== Trp53i11 (Tumor protein p53-inducible protein 11), Mus musculus ==

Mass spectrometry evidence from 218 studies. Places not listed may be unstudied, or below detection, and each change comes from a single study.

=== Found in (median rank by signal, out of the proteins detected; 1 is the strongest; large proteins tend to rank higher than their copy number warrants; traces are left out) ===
* circle of Willis [no. 320 of 4000 (1 study)]
* marginal zone B cells [no. 440 of 4900 (1 study)]
* splenic marginal zone B cells [no. 440 of 4900 (1 study)]
* heart endothelial cells [no. 380 of 820 (1 study)]
* spleen B cells [no. 1100 of 5900 (2 studies, 990 to 1200)]
* colon epithelium (Mus musculus with Citrobacter rodentium) [no. 1100 of 6300 (1 study)]
* Hoxb8 progenitor cells [no. 1100 of 4800 (1 study)]
* olfactory bulb [no. 1000 of 3600 (1 study)]
* γδT17 cells [no. 1300 of 6100 (1 study)]
* intestinal epithelial cells [no. 1500 of 7300 (1 study)]
* embryonic cerebral cortex [no. 1400 of 6200 (2 studies, 1100 to 1600)]
* splenic red pulp macrophages [no. 1400 of 6400 (1 study)]
* cortical neurons [no. 1400 of 6000 (3 studies, 1200 to 1800)]
* colon [no. 1700 of 7500 (5 studies, 1600 to 2200)]
* colon epithelial cells [no. 1600 of 5800 (4 studies, 1100 to 3600)]
* colon enterocytes [no. 790 of 1500 (1 study)]
* B cells [no. 1500 of 4700 (2 studies)]
* peritoneal exudate cells [no. 1500 of 4700 (1 study)]
* spinal cord neural stem cells [no. 1600 of 5400 (1 study)]
* trachea [no. 780 of 1300 (1 study)]
* hippocampal graft (Homo sapiens with Mus musculus) [no. 1900 of 7600 (1 study)]
* primary neurons [no. 2200 of 9200 (1 study)]
* cortex [no. 1800 of 5400 (2 studies, 1100 to 2400)]
* neural stem cells [no. 1700 of 4000 (3 studies, 1300 to 2200)]
* prefrontal cortex [no. 1900 of 5100 (3 studies, 1800 to 2100)]
* cortical GFP-negative cells [no. 1500 of 3200 (1 study)]
* visceral adipose tissue [no. 2500 of 8700 (1 study)]
* GT1-7 cells [no. 1600 of 3700 (1 study)]
* hypothalamus [no. 2200 of 6700 (4 studies, 1800 to 2600)]
* thymus [no. 2400 of 7800 (3 studies, 1800 to 2400)]
* subcutaneous adipose tissue [no. 2600 of 8700 (1 study)]
* bone marrow pro/pre-B cells [no. 1800 of 4200 (1 study)]
* cerebellum [no. 2200 of 6000 (5 studies, 1500 to 3600)]
* liver-recruited macrophages [no. 2000 of 4600 (1 study)]
* primary myoblasts [no. 2100 of 5000 (2 studies, 1600 to 2500)]
* distal colon [no. 2300 of 6000 (1 study)]
* bone marrow-derived dendritic cells [no. 1700 of 3200 (1 study)]
* forebrain excitatory neurons [no. 2000 of 4700 (1 study)]
* gonadal white adipocytes [no. 2800 of 7600 (1 study)]
* dentate gyrus granule cell layer [no. 2000 of 3700 (1 study)]
* activated B cells [no. 2900 of 7800 (2 studies, 2800 to 3000)]
* corpus callosum [no. 2200 of 4500 (1 study)]
* Neuro-2a cells [no. 2800 of 7200 (2 studies, 2200 to 3500)]
* naive CD8+ T cells [no. 2300 of 4700 (2 studies, 2000 to 2600)]
* pancreatic islets [no. 2900 of 7200 (4 studies, 1200 to 5000)]
* natural killer cells [no. 2300 of 4600 (1 study)]
* large intestine [no. 3000 of 7300 (1 study)]
* T cells [no. 2700 of 5700 (2 studies, 2600 to 2800)]
* cerebral cortex [no. 2600 of 5000 (9 studies, middle half 2400 to 3000)]
* alveolar macrophages [no. 2400 of 4000 (1 study)]
* midbrain [no. 2700 of 5100 (1 study)]
* cardiomyocytes [no. 2800 of 5500 (1 study)]
* CD8+ T cells [no. 3200 of 6700 (7 studies, 1500 to 4500)]
* hippocampus [no. 2800 of 5400 (20 studies, middle half 2500 to 3300)]
* alveolar type 2 cells [no. 2400 of 3700 (1 study)]
* embryonic stem cells [no. 2900 of 5300 (4 studies, 2200 to 3100)]
* Paneth cells [no. 2700 of 4600 (1 study)]
* brain [no. 3100 of 6000 (22 studies, middle half 2200 to 3500)]
* testis [no. 3400 of 7200 (4 studies, 3100 to 3900)]
* Paneth cells (Mus musculus with Salmonella enterica) [no. 2700 of 4600 (1 study)]
* spleen [no. 3300 of 6600 (11 studies, middle half 2400 to 3600)]
* Th2 cells [no. 3400 of 7100 (1 study)]
* proximal colon [no. 3200 of 5900 (1 study)]
* liver sinusoidal endothelial cells [no. 3300 of 6500 (1 study)]
* adipose tissue [no. 3400 of 6500 (1 study)]
* small intestine epithelium [no. 2900 of 4900 (1 study)]
* cytotoxic T cells [no. 3400 of 6600 (5 studies, 2900 to 3800)]
* hematopoietic progenitor cells [no. 3400 of 6600 (1 study)]
* gastric epithelial cells [no. 2800 of 4400 (1 study)]
* striatum [no. 3200 of 5400 (4 studies, 3000 to 4400)]
* Hoxb8-derived neutrophils [no. 2700 of 3900 (1 study)]
* CD4+ T cells [no. 3700 of 7100 (6 studies, 2600 to 4400)]
* liver endothelial cells [no. 2800 of 4100 (1 study)]
* brown adipose tissue [no. 3400 of 6100 (3 studies, 3300 to 4200)]
* bEnd.3 cells [no. 3400 of 5600 (1 study)]
* heart [no. 3500 of 6000 (3 studies, 3100 to 4100)]
* microglia [no. 3800 of 7000 (5 studies, 2100 to 5100)]
* posterior presomitic mesoderm [no. 4000 of 7400 (1 study)]
* neocortex [no. 3300 of 5100 (1 study)]
* ovary [no. 3600 of 5900 (1 study)]
* cultured microglia [no. 4100 of 7000 (1 study)]
* epididymal white adipose tissue [no. 4000 of 6700 (2 studies, 3900 to 4200)]
* brain endothelial cells [no. 3900 of 6400 (2 studies, 3700 to 4200)]
* head [no. 3800 of 5800 (1 study)]
* diaphragm [no. 4000 of 6100 (1 study)]
* retina [no. 4100 of 6500 (2 studies, 4000 to 4200)]
* blood myeloid cells [no. 4000 of 6000 (1 study)]
* thalamus [no. 4900 of 8800 (1 study)]
* lung [no. 4800 of 8400 (3 studies, 4400 to 4900)]
* small intestine [no. 4400 of 6900 (1 study)]
* anterior presomitic mesoderm [no. 4600 of 7500 (1 study)]
* intestine [no. 4900 of 8000 (1 study)]
* spinal cord macrophages [no. 5100 of 8400 (1 study)]
* somites [no. 5000 of 7800 (1 study)]
* stomach [no. 5100 of 7700 (2 studies, 4900 to 5400)]
* spinal cord stem cell cultures [no. 5300 of 7700 (1 study)]
* dorsal root ganglion [no. 5400 of 7900 (3 studies, 2100 to 5400)]
* kidney [no. 5900 of 9400 (2 studies, 5300 to 6600)]
* MIN6 cells [no. 5700 of 8300 (1 study)]
* glomeruli [no. 6300 of 9700 (1 study)]
* liver [no. 6000 of 8600 (5 studies, 4900 to 6500)]

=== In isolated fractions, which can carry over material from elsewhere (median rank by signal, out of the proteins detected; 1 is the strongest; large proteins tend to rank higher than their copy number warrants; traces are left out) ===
* bone marrow, membranes [no. 830 of 8900 (1 study)]
* neocortex, polysomes [no. 430 of 2000 (1 study)]
* brain microvessels, microvascular fragments [no. 970 of 9100 (1 study)]
* small intestinal epithelial cells, membranes [no. 870 of 6400 (1 study)]
* frontal cortex, synaptosomes [no. 910 of 3100 (1 study)]

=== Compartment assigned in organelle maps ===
* endoplasmic reticulum and golgi apparatus [E14TG2a cells]
* endoplasmic reticulum [cortical neurons]

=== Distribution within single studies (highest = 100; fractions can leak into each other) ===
* microglia 100, cultured microglia 23
* brain 100, liver 37, kidney 37
* brain 100, large intestine 83, spleen 73, subcutaneous white adipose tissue 44, down to gonadal adipose tissue 35
* dorsal spinal cord 100, dorsal root ganglion 25, paw skin 19
* fractions of neural stem cells: nucleus 100, whole 83, cytosol 30
* fractions of 4T1 cells: 2800 g pellet 100, large extracellular vesicles 21, blebbisomes 13, small extracellular vesicles 7

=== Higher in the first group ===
* Myc knockout vs control — splenic follicular B cells from mice, sorted and activated in culture with anti-IgM and IL-4 for 24 h — 1.6x (n=3)
* obese vs lean mice, ultracentrifugation-isolated AdEVs — adipocyte-derived extracellular vesicles from epididymal white adipose tissue of male C57BL/6J mice, isolated by ultracentrifugation — 5.1x (n=4)
* rapamycin vs no rapamycin, both with anti-IgM + anti-CD40 + IL-4 — primary B cells from mouse lymph nodes, activated in culture — 1.8x (n=3)
* MYCi361 vs untreated, both activated — primary B cells from mouse lymph nodes — 1.6x (n=3)
* Compound 27 Elovl1 inhibitor (5 days) vs vehicle — cytoplasmic fraction of bone marrow cells from INR leukemic mice co-cultured with bone marrow endothelial cells — 2.7x (n=3)
* Compound 27 Elovl1 inhibitor (7 days) vs vehicle — membrane fraction of bone marrow cells from INR leukemic mice co-cultured with bone marrow endothelial cells — 3.3x (n=3)
* spared nerve injury vs sham, 10 days after surgery — L3-5 dorsal root ganglia of 12-week-old male mice — 1.7x (n=6)
* 48 h vs 0 h — mouse embryonic stem cell-derived gastruloids — 2.2x (n=3)
* 72 h vs 0 h — mouse embryonic stem cell-derived gastruloids — 1.9x (n=3)
* 96 h vs 0 h — mouse embryonic stem cell-derived gastruloids — 1.9x (n=3)
* liver-specific Uox knockout vs control — kidney of mice with hepatocyte-specific Uox deletion and control mice — 1.8x (n=6)
* Slc6a6 (TauT) knockout vs wild type — Lin-negative leukemia stem cells sorted from spleens of leukemic mice — 4.8x (n=5)
* advanced NASH (fibrotic) vs normal — liver of mice — quantified only in NASH liver (n=8)
* arachidonic acid-rich ARASCO oil diet vs standard HFFC diet, in Faah S268D knock-in mice — liver of adult mice fed a high-fat, high-fructose, high-cholesterol (HFFC) diet — 2.8x (n=7)
* E15.5 vs E14 — neocortex lysate of CD-1 mice — 2.3x (n=3)
* 14-week-old vs 4-week-old females — paw skin (dermis and epidermis) of C57BL/6J mice — 1.8x (n=4)
* chronic hypoxia vs standard chow diet (normoxia) — right ventricle of adult mice — 3.2x (n=4)
* chronic hypoxia added to high-fat diet and L-NAME vs high-fat diet and L-NAME alone — right ventricle of adult mice — quantified only in RV RV-HFpEF (n=5)
* round spermatids vs late diplotene spermatocytes — sorted male germ cells from mouse testis — 2.1x (n=3)
* spared nerve injury vs sham surgery, 14 days after — sciatic nerve of 4-week-old male mice — 1.6x (n=6)
* early diplotene vs late pachytene spermatocytes — sorted male germ cells from mouse testis — 1.8x (n=3)
* 4 weeks vs 1 week of age — spleen of C57BL/6J mice — 3.1x (n=10)

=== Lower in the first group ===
* LPS + IL-4 stimulation vs naive — primary B cells from mouse lymph nodes, activated in culture — 2.5x (n=3)
* activated vs naive — primary B cells from mouse lymph nodes — 1.8x (n=3)
* LPS and IL-4 (24 h) vs naive — CD19+ B cells sorted from lymph nodes of adult C57BL/6 mice — 2.2x (n=3)
* anti-CD40 (40 h) vs naive — B cells purified from lymph nodes of adult C57BL/6 mice — 1.6x (n=3)
* anti-CD40 + IL-4 (40 h) vs naive — B cells purified from lymph nodes of adult C57BL/6 mice — 3.4x (n=3)
* anti-IgM (40 h) vs naive — B cells purified from lymph nodes of adult C57BL/6 mice — 5.8x (n=3)
* anti-IgM + anti-CD40 (40 h) vs naive — B cells purified from lymph nodes of adult C57BL/6 mice — 7.8x (n=3); this study has 2 more such comparisons
* Dot1l knockout vs wild type — mouse CD8 T cells activated and expanded in culture for 8 days — 2.7x (n=4)
* SGC-0946 vs DMSO — mouse CD8 T cells activated and expanded in culture for 8 days — 2.9x (n=4)
* CD3/CD28 stimulation for 48 h vs not stimulated, Foxk1 knockout — CD8+ T cells from wild-type mice — 3.1x (n=4)
* oxaliplatin (50 uM, 48 h) vs vehicle — cultured dorsal root ganglion explants of adult wild-type mice — 2x (n=4)
* oxaliplatin (25 uM, 48 h) vs vehicle — cultured dorsal root ganglion explants of adult wild-type mice — 2.1x (n=4)
* 24 h of epiblast-like cell induction vs untreated — mouse embryonic stem cells (E14TG2a) differentiated towards epiblast-like cells — 2.2x (n=4)
* 72 h of epiblast-like cell induction vs untreated — mouse embryonic stem cells (E14TG2a) differentiated towards epiblast-like cells — 2x (n=4)
* medium from Atg7 knockout adipocytes vs medium from wild type adipocytes, both on high-fat diet — medium conditioned for 24 h by gonadal white adipose tissue adipocytes from high-fat-diet-fed mice — 9.2x (n=4)
* day 4 neutrophils vs day 0 progenitors, control cells — neutrophils differentiated from mouse Hoxb8 cells for 4 days vs mouse Hoxb8 cell-derived progenitors, before differentiation — 3.8x (n=3)
* high-fat diet-induced obesity vs chow-fed control — inguinal white adipose tissue of adult male C57BL/6J mice — 1.6x (n=5)
* differentiated enterocyte-like state (Wnt inhibition with IWP-2) vs crypt-like state (Wnt stimulation with CHIR99021) — mini-gut organoids grown from mouse Lgr5+ intestinal stem cells in Matrigel — 2.8x (n=3)
* differentiated (Wnt inhibition, IWP-2) vs crypt-like (Wnt stimulation, CHIR99021) — mini-gut organoids grown in Matrigel from mouse Lgr5+ intestinal stem cells — 3x (n=3)
* 4 weeks vs 1 week of age — kidney of C57BL/6J mice — 2.2x (n=10)
* APP NL-G-F knock-in vs wild type, 6 months old — CD11b-positive microglia isolated from cerebrum of mice — 2.9x (n=3)
* APP NL-G-F knock-in vs wild type, 12 months old — CD11b-positive microglia isolated from cerebrum of mice — 5.2x (n=3)
* ERK inhibitor (24 h) vs DMSO — primary myoblasts isolated from mouse gastrocnemius muscle and expanded in culture — 3.2x (n=3)
* Pkp2 conditional knockout vs control — right ventricle of mice — 1.5x (n=5)
* zygotene vs leptotene spermatocytes — sorted male germ cells from mouse testis — 1.8x (n=3)
* early pachytene vs zygotene spermatocytes — sorted male germ cells from mouse testis — 2.1x (n=3)
* cold (5 °C) vs thermoneutral (30 °C), 3 weeks — subcutaneous white adipose tissue of male C57BL/6J mice — 2x (n=5)

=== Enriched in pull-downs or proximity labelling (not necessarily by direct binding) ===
* astrocyte TurboID endfoot pull-down vs tdTomato control pull-down, both PBS-injected — streptavidin pull-downs of biotinylated proteins from isolated cortical blood vessels of adult mice with astrocyte-specific AAV expression — 4.7x (n=3)
* astrocyte TurboID endfoot pull-down vs tdTomato control pull-down, both LPS-injected — streptavidin pull-downs of biotinylated proteins from isolated cortical blood vessels of adult mice with astrocyte-specific AAV expression — 4.5x (n=3)
* PSD95 intrabody-TurboID vs control TurboID, AppNL-G-F mice, 6 months — biotinylated proteins captured from hippocampal CA1 pyramidal neurons of mice — 2.4x (n=4)

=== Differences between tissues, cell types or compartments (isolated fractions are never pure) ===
* brain capillary fraction vs whole brain lysate — Mus musculus — 3.9x higher (n=4)
* dorsal spinal cord vs dorsal root ganglia — Mus musculus — 4.1x higher (n=6)
* RFP-positive vs reporter-negative cells — FACS-sorted cells from mouse embryonic stem cell-derived gastruloids — 1.6x higher (n=3)
* kidney vs brain — Mus musculus — 2.8x lower (n=2)
* liver vs brain — Mus musculus — 2.7x lower (n=2)
* nucleus vs cytosol — mouse neural stem cells — 2.9x higher (n=4)
* sorted mast cells vs total peritoneal exudate cells — Mus musculus — 4.6x lower (n=6)
* pDC vs cDC1 — Mus musculus — 2.4x higher (n=4)

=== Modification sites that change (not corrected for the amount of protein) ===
* S14 phosphorylation (Q4QQM4): human ULK1 re-expression vs vector control, both starved in HBSS — ULK1/ULK2 double knockout mouse embryonic fibroblasts — 1.8x higher (n=5)
* S14 phosphorylation (Q4QQM4): hepatocyte Lkb1 knockout vs wild type, fasted — liver of adult male fasted mice with inducible hepatocyte-specific Lkb1 deletion or Cre-negative Lkb1 flox littermate controls — quantified only in WT fasted (n=4)
* S14 phosphorylation (Q4QQM4): norepinephrine (30 min) vs untreated — isolated pancreatic islets of mice — 1.7x lower (n=3)
* T16 phosphorylation (Q4QQM4): norepinephrine (30 min) vs untreated — isolated pancreatic islets of mice — 1.6x lower (n=3)